# Cricetulus griseus I79_022536, Signal recognition particle subunit SRP72

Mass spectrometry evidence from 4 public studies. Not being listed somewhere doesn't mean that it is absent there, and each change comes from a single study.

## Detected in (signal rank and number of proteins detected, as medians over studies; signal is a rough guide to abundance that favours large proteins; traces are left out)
  CHO-K1GS cells [no. 760 of 4700 (1 study)]
  CHO-K1 cells [no. 890 of 4400 (3 studies, 440 to 950)]

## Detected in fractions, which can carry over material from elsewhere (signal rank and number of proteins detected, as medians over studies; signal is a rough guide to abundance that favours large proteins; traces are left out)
  CHO cells, subcellular fractions pooled [no. 1000 of 4600 (1 study)]